STXBP1, Syntaxin-binding protein 1 in Macaca mulatta

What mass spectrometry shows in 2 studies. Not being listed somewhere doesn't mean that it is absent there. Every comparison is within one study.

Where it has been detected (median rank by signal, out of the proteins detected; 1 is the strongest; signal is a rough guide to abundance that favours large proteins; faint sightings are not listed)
supramarginal gyrus	no. 35 of 6200 (1 study)
hippocampus	no. 40 of 5800 (1 study)
superior temporal gyrus	no. 42 of 6000 (1 study)
dorsolateral prefrontal cortex	no. 18 of 1100 (1 study)
primary visual cortex	no. 20 of 1200 (1 study)
frontal pole	no. 51 of 6000 (1 study)
entorhinal cortex	no. 24 of 1300 (1 study)
hypothalamus	no. 72 of 6100 (1 study)
pituitary gland	no. 500 of 7200 (1 study)
thyroid gland	no. 1700 of 5000 (1 study)
fallopian tube	no. 2200 of 6400 (1 study)
femoral artery	no. 1800 of 3500 (1 study)
skin of back	no. 3500 of 5300 (1 study)